## Pseudomonas aeruginosa rpoZ DNA-directed RNA polymerase subunit omega

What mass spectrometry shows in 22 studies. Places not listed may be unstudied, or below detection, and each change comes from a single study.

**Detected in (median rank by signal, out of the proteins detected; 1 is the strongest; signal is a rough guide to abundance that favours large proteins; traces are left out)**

- intracellular in epithelial cells (Pseudomonas aeruginosa with Homo sapiens)  #370 of 4200 (1 study)
- cultured cells (Pseudomonas aeruginosa with Pseudomonas phage phiKZ)  #790 of 3000 (2 studies, 210 to 1400)
- cultured cells  #760 of 2600 (16 studies, middle half 440 to 1200)

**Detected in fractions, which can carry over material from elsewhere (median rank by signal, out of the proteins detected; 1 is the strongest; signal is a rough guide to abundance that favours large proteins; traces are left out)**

- cultured cells, extracellular vesicles  #75 of 1800 (1 study)
- cultured cells, soluble fraction  #97 of 2200 (1 study)
- cultured cells, membranes  #1100 of 3600 (1 study)

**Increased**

- Pseudomonas aeruginosa cultured in LB medium to early stationary phase | oxaborole-resistant mutant 11 vs wild type | 7.6-fold (n=4)
- Pseudomonas aeruginosa UCBPP-PA14 cells in MOPS minimal medium | nutrient-replete growth vs 48 h nitrogen starvation | 2.3-fold (n=4)
- Pseudomonas aeruginosa PA14 liquid cultures | 3 h vs 1 h of growth | 1.9-fold (n=4)

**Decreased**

- Pseudomonas aeruginosa clinical isolate LESB58 grown in cation-adjusted Mueller-Hinton broth | hydrogen peroxide (2 h) vs untreated 2 h control | 1.6-fold (n=4)